== TG 20:3_38:7 ==

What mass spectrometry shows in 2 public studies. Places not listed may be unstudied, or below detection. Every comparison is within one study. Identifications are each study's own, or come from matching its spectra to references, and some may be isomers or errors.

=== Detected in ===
- liver (Mus musculus); 1 study
- liver tumor (Mus musculus); 1 study

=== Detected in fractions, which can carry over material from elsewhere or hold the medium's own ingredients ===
- SH-SY5Y cells, endolysosomes (Homo sapiens); 1 study

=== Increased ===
- high fat diet vs control diet, both PBS injected — liver of adult male C57BL/6N mice — 5.8× (n=4)